Os10g0403700, Os10g0403700 protein in Oryza sativa [A0A0P0XUE2]

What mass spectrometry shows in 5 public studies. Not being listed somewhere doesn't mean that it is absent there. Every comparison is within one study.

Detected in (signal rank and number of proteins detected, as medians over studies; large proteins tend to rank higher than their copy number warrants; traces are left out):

* leaf [rank 1200 of 7500 (3 studies, 1000 to 2500)]
* seedling [rank 1100 of 4200 (1 study)]
* shoot [rank 1400 of 4300 (1 study)]
* shoot (Oryza sativa with Rhizoctonia solani) [rank 1600 of 4300 (1 study)]

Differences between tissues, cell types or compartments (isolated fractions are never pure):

* seed vs leaf, in Oryza sativa: 2.9× lower (n=3)